Title: Trappc2l Trafficking protein particle complex subunit 2-like protein in Mus musculus [Q9JME7]

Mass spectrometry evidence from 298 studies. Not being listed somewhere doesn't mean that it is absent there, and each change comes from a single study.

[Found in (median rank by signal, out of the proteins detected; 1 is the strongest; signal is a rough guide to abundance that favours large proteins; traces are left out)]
cortical GFP-negative cells  no. 770 of 4700 (1 study)
midbrain  no. 1100 of 5100 (1 study)
brain endothelial cells  no. 1400 of 5500 (3 studies, 1300 to 3000)
dentate gyrus  no. 1400 of 4700 (1 study)
gonadal adipose tissue  no. 1700 of 6400 (1 study)
peritoneal macrophages  no. 2000 of 6800 (1 study)
glomeruli  no. 2400 of 9700 (1 study)
CGR8 cells  no. 2000 of 6000 (1 study)
cultured microglia  no. 2300 of 7000 (1 study)
primary neurons  no. 2600 of 9200 (1 study)
pluripotent stem cells  no. 2300 of 7000 (1 study)
cerebellum  no. 2300 of 6700 (4 studies, 1900 to 3800)
subcutaneous adipose tissue  no. 2200 of 6200 (2 studies, 1500 to 3000)
spinal cord  no. 2100 of 5400 (2 studies, 1900 to 2300)
tendon  no. 1700 of 3600 (1 study)
C2C12 myotubes  no. 1800 of 3700 (2 studies, 1700 to 2000)
nucleus accumbens  no. 2200 of 5400 (1 study)
oocytes  no. 2100 of 4700 (2 studies, 2000 to 2200)
subcutaneous white adipose tissue  no. 2400 of 6100 (3 studies, 1900 to 3800)
visceral adipose tissue  no. 2400 of 6300 (2 studies, 1700 to 3200)
large intestine  no. 2600 of 7300 (1 study)
natural killer cells  no. 2200 of 4600 (2 studies, 1800 to 2500)
adipose tissue  no. 2600 of 6500 (1 study)
MII oocytes  no. 2300 of 5200 (2 studies)
bone marrow-derived macrophages  no. 2600 of 6200 (7 studies, 1800 to 4900)
late 1-cell embryo  no. 2400 of 5200 (2 studies, 2300 to 2400)
brain  no. 2600 of 6000 (29 studies, middle half 2200 to 3100)
spinal cord macrophages  no. 3100 of 8400 (1 study)
kidney  no. 2600 of 5900 (15 studies, middle half 2400 to 3300)
thoracic aorta  no. 3000 of 7900 (1 study)
gonadal white adipocytes  no. 3000 of 7600 (1 study)
alveolar macrophages  no. 2200 of 4000 (1 study)
J774A.1 cells  no. 2700 of 5900 (1 study)
lung neutrophils  no. 2300 of 4200 (1 study)
macrophages  no. 2600 of 5500 (2 studies, 2100 to 3100)
hypothalamus  no. 2800 of 6300 (5 studies, 1900 to 3300)
testis  no. 3100 of 7800 (4 studies, 2800 to 3400)
immortalized bone marrow-derived macrophages  no. 2800 of 6300 (1 study)
leukemia stem cells  no. 2800 of 6100 (2 studies, 1600 to 4000)
tenocytes  no. 2800 of 6200 (1 study)
dorsal root ganglion  no. 3200 of 7900 (3 studies, 2600 to 3900)
mIMCD3 cells  no. 2600 of 5400 (1 study)
muscle  no. 2100 of 3500 (1 study)
gastrocnemius muscle  no. 1900 of 2700 (1 study)
kidney tubules  no. 2800 of 6100 (2 studies)
spinal cord stem cell cultures  no. 3200 of 7700 (1 study)
bone marrow neutrophils  no. 2300 of 4100 (2 studies, 2100 to 2600)
hippocampus  no. 2800 of 5800 (18 studies, middle half 2200 to 3400)
thalamus  no. 3400 of 8800 (1 study)
olfactory bulb  no. 2500 of 4800 (2 studies, 1500 to 3600)
bone marrow  no. 3200 of 7600 (2 studies, 1700 to 4700)
soleus muscle  no. 2600 of 4900 (2 studies, 2500 to 2700)
thymus  no. 3300 of 7900 (2 studies, 3200 to 3500)
pancreas  no. 3200 of 7400 (2 studies, 2800 to 3600)
splenic red pulp macrophages  no. 3000 of 6400 (1 study)
heart  no. 2600 of 4600 (7 studies, 2200 to 3600)
nucleus pulposus  no. 2500 of 4300 (1 study)
cardiomyocytes  no. 2900 of 5800 (2 studies, 2200 to 3600)
hematopoietic progenitor cells  no. 3100 of 6600 (1 study)
sciatic nerve  no. 3200 of 6700 (4 studies, 1700 to 4000)
NSC-34 cells  no. 3100 of 6300 (1 study)
heart left ventricle  no. 2800 of 5100 (2 studies, 2500 to 3100)
colon  no. 3700 of 8800 (3 studies, 2000 to 4700)
RAW264.7 cells  no. 3000 of 5700 (2 studies)
BV-2 cells  no. 3300 of 7100 (2 studies, 2500 to 4100)
prefrontal cortex  no. 2800 of 5100 (1 study)
late 2-cell embryo  no. 2900 of 5200 (2 studies, 2500 to 3300)
paw skin  no. 3300 of 6900 (2 studies, 3000 to 3600)
astrocytes  no. 3100 of 6200 (1 study)
Hoxb8-derived neutrophils  no. 2500 of 3900 (1 study)
microglia  no. 3200 of 6300 (7 studies, 2400 to 4700)
neural retina  no. 3200 of 6200 (2 studies, 3000 to 3300)
glomerulus  no. 3200 of 6200 (4 studies, 1300 to 3500)
muscle-tendon junction  no. 2400 of 3400 (1 study)
B cells  no. 2800 of 4700 (2 studies, 2300 to 3300)
brown adipose tissue  no. 3000 of 5600 (6 studies, 2500 to 4000)
muscle stem cells  no. 3400 of 6900 (1 study)
spleen  no. 3600 of 7800 (8 studies, middle half 2800 to 3900)
preosteoclasts  no. 3100 of 5600 (1 study)
CD4+ T cells  no. 3400 of 7100 (7 studies, 3400 to 4200)
skeletal muscle  no. 2500 of 3600 (3 studies, 1800 to 3400)
retina  no. 3200 of 6100 (5 studies, 2700 to 5300)
activated B cells  no. 3600 of 7800 (2 studies, 3500 to 3800)
T cells  no. 3400 of 6800 (2 studies, 3100 to 3600)
striatum  no. 3300 of 6500 (5 studies, 1100 to 5200)
embryonic fibroblasts  no. 3400 of 6800 (11 studies, middle half 2500 to 3900)
N9 microglia  no. 3300 of 6300 (1 study)
epididymal white adipose tissue  no. 3100 of 5500 (4 studies, 2500 to 3200)
embryonic stem cells  no. 3400 of 6800 (6 studies, 2900 to 4200)
B16 cells  no. 3100 of 5600 (1 study)
hepatocytes  no. 3600 of 7100 (2 studies, 2700 to 4400)
cortical neurons  no. 3200 of 5800 (4 studies, 2100 to 4000)
lung  no. 3500 of 6600 (11 studies, middle half 3000 to 3600)
cortical astrocytes  no. 3400 of 6500 (1 study)
γδT17 cells  no. 3300 of 6100 (1 study)
CD8+ T cells  no. 3500 of 6800 (9 studies, middle half 3100 to 4100)
cerebral cortex  no. 3600 of 6900 (6 studies, 2100 to 4700)
cortico-hippocampal neurons  no. 2700 of 3800 (1 study)
jejunum  no. 3800 of 7600 (2 studies, 2000 to 5700)
cortex  no. 3300 of 5400 (2 studies, 2900 to 3600)
small intestine  no. 3700 of 6900 (1 study)
cancer-associated fibroblasts  no. 3300 of 5500 (1 study)
NIH-3T3 cells  no. 3700 of 6800 (1 study)
Hepa 1-6 cells  no. 3500 of 6100 (2 studies, 1700 to 5300)
fibroblasts  no. 4000 of 7900 (1 study)
blastocyst  no. 3200 of 5200 (2 studies, 2600 to 3900)
pancreatic islets  no. 4100 of 8400 (3 studies, 2500 to 4300)
liver  no. 3500 of 5900 (33 studies, middle half 2700 to 4000)
C2C12 cells  no. 3900 of 7200 (1 study)
B16-F10 cells  no. 4000 of 7400 (1 study)
intestine  no. 3600 of 6200 (2 studies, 2600 to 4600)
hippocampal neurons  no. 4000 of 7300 (2 studies, 3200 to 4700)
BMA3.1A7 cells  no. 3500 of 5500 (1 study)
intestinal epithelial cells  no. 4000 of 7300 (1 study)
lung tumor  no. 3500 of 5500 (1 study)
forebrain excitatory neurons  no. 3200 of 4700 (1 study)
diaphragm  no. 3700 of 6100 (1 study)
podocytes  no. 4100 of 7400 (1 study)
pancreatic epithelial cells  no. 3500 of 5400 (1 study)
pericytes  no. 3500 of 5000 (1 study)
round spermatids  no. 3800 of 6100 (2 studies, 3400 to 4300)
stomach  no. 4400 of 7700 (3 studies, 2500 to 4400)
lymph node T cells  no. 4200 of 7000 (1 study)
MutuDC cells  no. 4100 of 6400 (1 study)
cytotoxic T cells  no. 4200 of 6800 (2 studies)
Neuro-2a cells  no. 4400 of 7200 (2 studies, 4100 to 4600)
ovary  no. 4300 of 6900 (2 studies, 4000 to 4500)
cardiac outflow tract  no. 4100 of 6200 (1 study)
MIN6 cells  no. 4800 of 8300 (1 study)
colon epithelium (Mus musculus with Citrobacter rodentium)  no. 4200 of 6300 (1 study)
blood myeloid cells  no. 4100 of 6000 (1 study)
IMG microglial cells  no. 4700 of 7700 (2 studies)
mini-oocytes  no. 4200 of 6000 (1 study)
liver sinusoidal endothelial cells  no. 4400 of 6500 (1 study)
colon epithelial cells  no. 4900 of 7700 (1 study)
lung fibroblasts  no. 4800 of 7100 (1 study)
posterior presomitic mesoderm  no. 4900 of 7400 (1 study)
spermatogonia  no. 4900 of 7300 (1 study)
hepatoma cells  no. 5300 of 8600 (1 study)
ML-1 cells  no. 4800 of 7000 (1 study)
blood progenitor cells  no. 5400 of 8300 (1 study)
anterior presomitic mesoderm  no. 5100 of 7500 (1 study)
somites  no. 5200 of 7500 (1 study)

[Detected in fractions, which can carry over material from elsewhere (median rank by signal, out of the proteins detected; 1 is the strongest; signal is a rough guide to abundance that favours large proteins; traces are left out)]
bone marrow, membranes  no. 1500 of 8500 (1 study)
bone marrow, cytoplasm  no. 1900 of 7300 (1 study)
brain microvessels, microvascular fragments  no. 2700 of 9100 (1 study)

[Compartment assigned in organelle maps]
cytoplasm  liver

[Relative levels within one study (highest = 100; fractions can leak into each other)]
brain 100, kidney 50, liver 38
cultured microglia 100, BV-2 cells 82, microglia 29
gonadal adipose tissue 100, brain 97, bone marrow 83, subcutaneous white adipose tissue 82, down to small intestine 28
dorsal spinal cord 100, dorsal root ganglion 80, paw skin 53, sciatic nerve 44
fractions of neural stem cells: cytosol 100, whole 59, nucleus 19

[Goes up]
CD8 T cells from spleen of mice; Ant2 knockout vs wild type: quantified only in Ant2 knockout (n=5)
mouse embryonic fibroblasts and early iPSC colonies during reprogramming with Yamanaka factors; day 3 vs day 0 of reprogramming, CYLD-deficient: 1.6× (n=3)
kidney of adult male C57Bl6 mice; 30% caloric restriction vs ad libitum feeding, both with vehicle: quantified only in restriction + vehicle (n=5)
cytoplasmic fraction of livers from 3-month-old C57BL/6 mice; hepatocyte-specific Atg7 knockout vs control: 1.7×
pancreatic islets of female mice; beta-cell Vps41 knockout vs floxed control: 1.5× (n=3)

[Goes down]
splenic follicular B cells from mice, sorted and activated in culture with anti-IgM and IL-4 for 24 h; Myc knockout vs control: 2.3× (n=3)
primary B cells from mouse lymph nodes; activated vs naive: 1.8× (n=3)
B cells purified from lymph nodes of adult C57BL/6 mice; anti-CD40 + IL-4 (40 h) vs naive: 1.9× (n=3)
B cells purified from lymph nodes of adult C57BL/6 mice; anti-IgM + anti-CD40 (40 h) vs naive: 1.6× (n=3)
B cells purified from lymph nodes of adult C57BL/6 mice; anti-IgM + anti-CD40 + IL-4 (40 h) vs naive: 1.9× (n=3)
B cells purified from lymph nodes of adult C57BL/6 mice; anti-IgM + IL-4 (40 h) vs naive: 2.2× (n=3)
CD8+ T cells from wild-type mice; CD3/CD28 stimulation for 48 h vs not stimulated, Foxk1 knockout: 1.5× (n=4)
immortalized mouse macrophages (wild type); LPS (24 h) vs untreated: 2.4× (n=3)

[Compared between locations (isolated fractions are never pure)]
Mus musculus; brain capillary fraction vs whole brain lysate: 1.9× lower (n=4)
Mus musculus; GFP-positive interneurons vs GFP-negative cells, both sham: 2.2× lower (n=6)
Mus musculus; kidney vs brain: 2× lower (n=2)
Mus musculus; liver vs brain: 2.6× lower (n=2)
mouse neural stem cells; nucleus vs whole cell input: 3× lower (n=4)
mouse neural stem cells; nucleus vs cytosol: 5.2× lower (n=4)
soleus muscle of mice, dissected into parts; tendon vs central muscle: 2.7× higher (n=4)
soleus muscle of mice, dissected into parts; tendon vs muscle-tendon junction: 2× higher (n=4)